**PHIKZ039 (Phage tubulin-like protein), Pseudomonas phage phiKZ**

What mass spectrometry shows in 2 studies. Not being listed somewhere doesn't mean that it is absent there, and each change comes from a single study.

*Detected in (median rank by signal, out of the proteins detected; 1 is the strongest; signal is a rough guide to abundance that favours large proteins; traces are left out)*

cultured cells (Pseudomonas aeruginosa with Pseudomonas phage phiKZ)  no. 390 of 3000 (2 studies, 110 to 670)

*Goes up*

Pseudomonas aeruginosa cells grown in culture | phiKZ infection (5 min) vs uninfected, without Juk | 16× (n=3)

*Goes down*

Pseudomonas aeruginosa cells grown in culture | Juk-expressing vs Juk-lacking cells, both infected with phiKZ for 5 min | 7.3× (n=3)